# Decellularized colon extracellular matrix in mice at day 38 of DSS colitis versus healthy mice

Dextran sodium sulfate (DSS) in drinking water injures the colonic epithelium and induces colitis, followed by a recovery phase. Colons collected at day 38 of this model, well after the acute phase, were decellularized to leave the extracellular matrix scaffold and compared with healthy colon matrix by label-free mass spectrometry. The comparison asks whether the matrix returns to normal once inflammation subsides.

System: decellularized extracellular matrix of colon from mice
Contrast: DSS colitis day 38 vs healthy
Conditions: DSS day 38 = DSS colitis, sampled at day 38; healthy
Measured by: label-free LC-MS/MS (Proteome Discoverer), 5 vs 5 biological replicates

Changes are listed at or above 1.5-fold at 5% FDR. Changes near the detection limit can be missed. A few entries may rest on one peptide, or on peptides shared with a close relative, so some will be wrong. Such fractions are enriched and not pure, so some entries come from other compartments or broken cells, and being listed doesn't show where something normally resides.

Of 5597 proteins compared, 136 were higher and 123 lower in “DSS day 38” than in “healthy”.

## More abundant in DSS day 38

| gene | accession | fold change | consistent replicates |
| --- | --- | --- | --- |
| Olfm4 | Q3UZZ4 | 36× | 5/5 |
| H2ax | P27661 | 33× | 5/5 |
| Mmp9 | P41245 | 17× | 5/5 |
| Ctsg | P28293 | 16× | 5/5 |
| H1-2 | P15864 | 11× | 5/5 |
| Dmbt1 | Q60997 | 11× | 5/5 |
| S100a9 | P31725 | 11× | 5/5 |
| Bst1 | Q64277 | 11× | 5/5 |
| Stau2 | Q8CJ67 | 11× | 5/5 |
| Tjp3 | Q9QXY1 | 8.8× | 5/5 |
| Set | Q9EQU5 | 8.8× | 5/5 |
| Cox5a | P12787 | 8.7× | 5/5 |
| Ltbp2 | O08999 | 8.4× | 5/5 |
| Grem1 | O70326 | 8.2× | 5/5 |
| Plgrkt | Q9D3P8 | 7.2× | 5/5 |
| Ly6d | P35459 | 6.5× | 5/5 |
| Elane | Q3UP87 | 6× | 5/5 |
| H2bc1 | P70696 | 5.9× | 4/4 |
| Dffb | O54788 | 5.6× | 5/5 |
| Plscr1 | Q9JJ00 | 5.5× | 5/5 |
| Sugt1 | Q9CX34 | 5.4× | 5/5 |
| Cep55 | Q8BT07 | 5.3× | 5/5 |
| Cox5b | P19536 | 5.2× | 5/5 |
| Serpinb1a | Q9D154 | 5.2× | 5/5 |
| Map3k21 | Q8VDG6 | 5.2× | 5/5 |
| Mpo | P11247 | 5.1× | 5/5 |
| Acp5 | Q05117 | 5× | 5/5 |
| Arpc5 | Q9CPW4 | 4.8× | 5/5 |
| Loxl3 | Q9Z175 | 4.7× | 5/5 |
| Pof1b | Q8K4L4 | 4.5× | 5/5 |
| Stk11 | Q9WTK7 | 4.5× | 5/5 |
| Ptcd3 | Q14C51 | 4.5× | 5/5 |
| Krt19 | P19001 | 4.5× | 5/5 |
| H1-4 | P43274 | 4.4× | 5/5 |
| Mcoln2 | Q8K595 | 4.3× | 5/5 |
| Hspd1 | P63038 | 4.3× | 5/5 |
| Zdbf2 | Q5SS00 | 4.2× | 5/5 |
| H2ac25 | Q8BFU2 | 4.1× | 5/5 |
| Ctsb | P10605 | 4.1× | 5/5 |
| Ecd | Q9CS74 | 4.1× | 5/5 |
| H2ac20 | Q64523 | 4× | 5/5 |
| H2-Q8 | P14430 | 4× | 5/5 |
| Cd48 | P18181 | 3.9× | 5/5 |
| Ctsz | Q9WUU7 | 3.9× | 5/5 |
| Krr1 | Q8BGA5 | 3.9× | 5/5 |
| Cyria | Q8BHZ0 | 3.7× | 5/5 |
| H3c1 | P68433 | 3.7× | 5/5 |
| Lcp1 | Q61233 | 3.6× | 5/5 |
| Lgals3 | P16110 | 3.5× | 5/5 |
| Ighm | P01872 | 3.5× | 5/5 |
| Herc2 | Q4U2R1 | 3.4× | 5/5 |
| Actr3b | Q641P0 | 3.4× | 5/5 |
| Tpp2 | Q64514 | 3.4× | 5/5 |
| Riok1 | Q922Q2 | 3.4× | 5/5 |
| H4c1 | P62806 | 3.4× | 5/5 |
| Ighv1-72 | P06328 | 3.3× | 5/5 |
| Macroh2a1 | Q9QZQ8 | 3.2× | 5/5 |
| Rpl36 | P47964 | 3.1× | 5/5 |
| Hdac4 | Q6NZM9 | 3.1× | 5/5 |
| Dnajc7 | Q9QYI3 | 3.1× | 5/5 |
| Rpl27 | P61358 | 3.1× | 5/5 |
| Trmt112 | Q9DCG9 | 3.1× | 5/5 |
| Limd2 | Q8BGB5 | 3.1× | 5/5 |
| Slmap | Q3URD3 | 3× | 5/5 |
| H2bc18 | Q64525 | 3× | 5/5 |
| Slx4 | Q6P1D7 | 3× | 5/5 |
| Safb2 | Q80YR5 | 3× | 5/5 |
| H2ac21 | Q64522 | 3× | 5/5 |
| H2-Q7 | P14429 | 3× | 5/5 |
| Apobec3 | Q99J72 | 3× | 5/5 |
| Krt8 | P11679 | 2.9× | 5/5 |
| Vps13b | Q80TY5 | 2.9× | 5/5 |
| Mfge8 | P21956 | 2.9× | 5/5 |
| Tbc1d10c | Q8C9V1 | 2.8× | 5/5 |
| H2-Q10 | P01898 | 2.7× | 5/5 |
| Sgta | Q8BJU0 | 2.7× | 5/5 |
| Sf3a3 | Q9D554 | 2.7× | 5/5 |
| Gsdmd | Q9D8T2 | 2.7× | 5/5 |
| Epn2 | Q8CHU3 | 2.6× | 5/5 |
| Chmp1a | Q921W0 | 2.6× | 5/5 |
| Cd93 | O89103 | 2.6× | 5/5 |
| Atp5po | Q9DB20 | 2.5× | 5/5 |
| Pabpc1 | P29341 | 2.5× | 5/5 |
| Atp5f1e | P56382 | 2.5× | 5/5 |
| Jchain | P01592 | 2.5× | 5/5 |
| Dip2b | Q3UH60 | 2.4× | 5/5 |
| Ints10 | Q8K2A7 | 2.4× | 5/5 |
| Lgals3bp | Q07797 | 2.4× | 5/5 |
| Arpc2 | Q9CVB6 | 2.3× | 5/5 |
| Dpep1 | P31428 | 2.3× | 5/5 |
| Bst2 | Q8R2Q8 | 2.3× | 5/5 |
| Thbs1 | P35441 | 2.3× | 5/5 |
| P01644 | P01644 | 2.3× | 5/5 |
| Tubg1 | P83887 | 2.3× | 5/5 |
| Glyr1 | Q922P9 | 2.3× | 5/5 |
| Lrriq1 | Q0P5X1 | 2.3× | 5/5 |
| Steap4 | Q923B6 | 2.3× | 5/5 |
| Mars1 | Q68FL6 | 2.2× | 5/5 |
| Uqcrq | Q9CQ69 | 2.2× | 5/5 |
| Lpxn | Q99N69 | 2.2× | 5/5 |
| Soat1 | Q61263 | 2.2× | 5/5 |
| Lbr | Q3U9G9 | 2.1× | 5/5 |
| Dnajc2 | P54103 | 2.1× | 5/5 |
| Arpc1b | Q9WV32 | 2.1× | 5/5 |
| C1qb | P14106 | 2.1× | 5/5 |
| Micall2 | Q3TN34 | 2.1× | 5/5 |
| Rpl7a | P12970 | 2.1× | 5/5 |
| Lcp2 | Q60787 | 2.1× | 5/5 |
| Cbx5 | Q61686 | 2× | 5/5 |
| Acta1 | P68134 | 2× | 5/5 |
| Ergic1 | Q9DC16 | 2× | 5/5 |
| Rpl15 | Q9CZM2 | 2× | 5/5 |
| Rac2 | Q05144 | 2× | 5/5 |
| Mrps12 | O35680 | 1.9× | 5/5 |
| Mrpl43 | Q99N89 | 1.9× | 5/5 |
| Lsm4 | Q9QXA5 | 1.9× | 5/5 |
| Rpl37 | Q9D823 | 1.9× | 5/5 |
| Myo7a | P97479 | 1.9× | 5/5 |
| Arpc3 | Q9JM76 | 1.8× | 5/5 |
| Wdr37 | Q8CBE3 | 1.8× | 5/5 |
| Snrpb | P27048 | 1.8× | 5/5 |
| Dnaja2 | Q9QYJ0 | 1.8× | 5/5 |
| Rpl36a | P83882 | 1.8× | 5/5 |
| Mcm3 | P25206 | 1.7× | 5/5 |
| Parp9 | Q8CAS9 | 1.6× | 5/5 |
| Arhgef2 | Q60875 | 1.6× | 5/5 |

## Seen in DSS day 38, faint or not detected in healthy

| gene | protein id | replicates detected |
| --- | --- | --- |
| Eif2ak3 | Q9Z2B5 | 5/5 |
| Abhd16b | Q80YU0 | 4/5 |
| Kdm8 | Q9CXT6 | 5/5 |
| Ints12 | Q9D168 | 4/5 |
| Nek4 | Q9Z1J2 | 4/5 |
| Rmnd5a | Q80YQ8 | 5/5 |
| Cd5l | Q9QWK4 | 5/5 |
| Nxpe4 | Q52KP5 | 4/5 |
| Themis | Q8BGW0 | 5/5 |
| Dusp11 | Q6NXK5 | 4/5 |

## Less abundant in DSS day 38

| gene | protein id | fold change | consistent replicates |
| --- | --- | --- | --- |
| Tenm4 | Q3UHK6 | 18× | 5/5 |
| Ccl28 | Q9JIL2 | 12× | 5/5 |
| Cd163 | Q2VLH6 | 12× | 5/5 |
| Rab3c | P62823 | 9.6× | 4/4 |
| Hapln1 | Q9QUP5 | 9.2× | 5/5 |
| Slc24a3 | Q99PD7 | 8.6× | 3/3 |
| Gpr15lg | A0A0B4J1N3 | 7.7× | 5/5 |
| Nmu | Q9QXK8 | 7.2× | 5/5 |
| Dna2 | Q6ZQJ5 | 6.8× | 4/4 |
| Cyp2d11 | P24457 | 6.3× | 5/5 |
| Sorcs1 | Q9JLC4 | 6.3× | 5/5 |
| Syn2 | Q64332 | 6.1× | 5/5 |
| Arid2 | E9Q7E2 | 5.7× | 5/5 |
| Rab3b | Q9CZT8 | 5.1× | 5/5 |
| Adcy5 | P84309 | 5× | 5/5 |
| Fmo2 | Q8K2I3 | 4.7× | 5/5 |
| Scg2 | Q03517 | 4.6× | 4/4 |
| Cpe | Q00493 | 4.5× | 5/5 |
| Msh5 | Q9QUM7 | 4.4× | 5/5 |
| Znf521 | Q6KAS7 | 4.3× | 5/5 |
| Nfyb | P63139 | 4.2× | 4/4 |
| Gja1 | P23242 | 4.1× | 5/5 |
| Pam | P97467 | 4× | 5/5 |
| Xylt1 | Q811B1 | 3.9× | 5/5 |
| Park7 | Q99LX0 | 3.9× | 5/5 |
| Sntg2 | Q925E0 | 3.7× | 5/5 |
| Sgpl1 | Q8R0X7 | 3.6× | 5/5 |
| Stard13 | Q923Q2 | 3.6× | 5/5 |
| Kcp | Q3U492 | 3.6× | 5/5 |
| Igfbp6 | P47880 | 3.6× | 4/4 |
| Carf | Q8VHI4 | 3.4× | 5/5 |
| Smtn | Q921U8 | 3.4× | 5/5 |
| Myrip | Q8K3I4 | 3.4× | 5/5 |
| Lrrc57 | Q9D1G5 | 3.3× | 5/5 |
| Daam2 | Q80U19 | 3.2× | 5/5 |
| Ipo8 | Q7TMY7 | 3.2× | 3/3 |
| Serpina3k | P07759 | 3.2× | 5/5 |
| Q8C3W1 | Q8C3W1 | 3.2× | 5/5 |
| Myadm | O35682 | 3.2× | 5/5 |
| Serpina1a | P07758 | 3.1× | 4/4 |
| Mark3 | Q03141 | 3.1× | 5/5 |
| Myo9a | Q8C170 | 3.1× | 5/5 |
| Rab28 | Q99KL7 | 3.1× | 5/5 |
| Rras | P10833 | 3.1× | 5/5 |
| Postn | Q62009 | 3.1× | 5/5 |
| Ezh1 | P70351 | 3× | 5/5 |
| Lamc3 | Q9R0B6 | 3× | 4/4 |
| Aspn | Q99MQ4 | 3× | 5/5 |
| Ppp1r12c | Q3UMT1 | 3× | 5/5 |
| Ehd2 | Q8BH64 | 3× | 5/5 |
| Csrp1 | P97315 | 3× | 5/5 |
| Wwp1 | Q8BZZ3 | 3× | 5/5 |
| Ptprn2 | P80560 | 3× | 5/5 |
| Eeig2 | Q8BQS4 | 2.9× | 5/5 |
| Ccny | Q8BGU5 | 2.9× | 5/5 |
| Nr1d1 | Q3UV55 | 2.9× | 5/5 |
| Selenbp1 | P17563 | 2.9× | 5/5 |
| Angptl2 | Q9R045 | 2.9× | 5/5 |
| Prox1 | P48437 | 2.8× | 5/5 |
| Aldh1a1 | P24549 | 2.8× | 5/5 |
| Samd1 | D3YXK1 | 2.8× | 5/5 |
| Nup98 | Q6PFD9 | 2.8× | 5/5 |
| Entpd2 | O55026 | 2.7× | 4/4 |
| Thbs4 | Q9Z1T2 | 2.7× | 5/5 |
| Add3 | Q9QYB5 | 2.7× | 5/5 |
| Map3k20 | Q9ESL4 | 2.7× | 5/5 |
| Myl9 | Q9CQ19 | 2.7× | 5/5 |
| Nek1 | P51954 | 2.7× | 5/5 |
| Mylk | Q6PDN3 | 2.6× | 5/5 |
| Vip | P32648 | 2.5× | 5/5 |
| Stam | P70297 | 2.5× | 5/5 |
| Nup133 | Q8R0G9 | 2.5× | 5/5 |
| S100a10 | P08207 | 2.5× | 5/5 |
| Yars2 | Q8BYL4 | 2.5× | 5/5 |
| Gnao1 | P18872 | 2.5× | 5/5 |
| Cdc42ep4 | Q9JM96 | 2.4× | 5/5 |
| Svil | Q8K4L3 | 2.4× | 5/5 |
| Ahdc1 | Q6PAL7 | 2.4× | 5/5 |
| Gpam | Q61586 | 2.4× | 5/5 |
| Hspa1a | Q61696 | 2.4× | 5/5 |
| Ncor2 | Q9WU42 | 2.4× | 5/5 |
| Arhgef25 | Q9CWR0 | 2.4× | 5/5 |
| Tmem209 | Q8BRG8 | 2.4× | 5/5 |
| Itpk1 | Q8BYN3 | 2.4× | 5/5 |
| Pamr1 | Q8BU25 | 2.3× | 5/5 |
| Hspa12b | Q9CZJ2 | 2.3× | 5/5 |
| Mcm3ap | Q9WUU9 | 2.3× | 5/5 |
| Tead3 | P70210 | 2.3× | 5/5 |
| Pdlim3 | O70209 | 2.3× | 5/5 |
| Agfg2 | Q80WC7 | 2.3× | 5/5 |
| Cltc | Q68FD5 | 2.3× | 5/5 |
| Fbln5 | Q9WVH9 | 2.2× | 5/5 |
| Crip2 | Q9DCT8 | 2.2× | 5/5 |
| Nfix | P70257 | 2.2× | 5/5 |
| Ston1 | Q8CDJ8 | 2.2× | 5/5 |
| Ehd4 | Q9EQP2 | 2.2× | 5/5 |
| Ilk | O55222 | 2.2× | 5/5 |
| Fhl1 | P97447 | 2.2× | 5/5 |
| Tns2 | Q8CGB6 | 2.1× | 5/5 |
| Cavin3 | Q91VJ2 | 2.1× | 5/5 |
| Rab12 | P35283 | 2.1× | 5/5 |
| Numb | Q9QZS3 | 2.1× | 5/5 |
| Lims1 | Q99JW4 | 2.1× | 5/5 |
| Gucy1b1 | O54865 | 2.1× | 5/5 |
| Pde1b | Q01065 | 2.1× | 5/5 |
| Dnajb5 | O89114 | 2.1× | 5/5 |
| Cc2d1a | Q8K1A6 | 2× | 5/5 |
| Itih3 | Q61704 | 2× | 5/5 |
| Rab23 | P35288 | 1.9× | 5/5 |
| Ripk1 | Q60855 | 1.9× | 5/5 |
| Syne1 | Q6ZWR6 | 1.9× | 5/5 |
| Tes | P47226 | 1.8× | 5/5 |
| Kank2 | Q8BX02 | 1.8× | 5/5 |
| Tubb4a | Q9D6F9 | 1.8× | 5/5 |
| Itgb1 | P09055 | 1.7× | 5/5 |
| Stxbp6 | Q8R3T5 | 1.7× | 5/5 |
| Comt | O88587 | 1.7× | 5/5 |
| Gna11 | P21278 | 1.7× | 5/5 |

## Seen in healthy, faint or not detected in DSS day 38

| gene | protein id | replicates detected |
| --- | --- | --- |
| Rims1 | Q99NE5 | 5/5 |
| Znf639 | Q99KZ6 | 4/5 |
| Ptn | P63089 | 4/5 |
| Gsr | P47791 | 4/5 |
| Adgrv1 | Q8VHN7 | 4/5 |

Neutrophil and inflammatory proteins remain higher well after the acute phase, including cathepsin G, neutrophil elastase, S100-A9 and Mmp9, together with Olfm4 and Dmbt1. Several histones are markedly higher, which could reflect residual nuclear material or extracellular traps; it may also reflect how completely the tissue was decellularized. Neuroendocrine and synaptic proteins such as secretogranin-2, carboxypeptidase E, Pam, neuromedin-U, Rab3b and synapsin-2 are lower, suggesting fewer enteric neuronal or enteroendocrine remnants in the matrix.